# Oryza sativa CEST Protein CHLOROPLAST ENHANCING STRESS TOLERANCE, chloroplastic [Q5VQK9]

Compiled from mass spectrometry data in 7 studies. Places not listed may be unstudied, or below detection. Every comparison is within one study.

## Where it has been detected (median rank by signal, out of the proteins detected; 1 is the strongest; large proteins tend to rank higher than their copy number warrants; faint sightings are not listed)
- leaf | #1900 of 6200 (5 studies, 230 to 3600)
- shoot | #2000 of 4300 (1 study)
- seedling | #2000 of 4200 (1 study)
- shoot (Oryza sativa with Rhizoctonia solani) | #2100 of 4300 (1 study)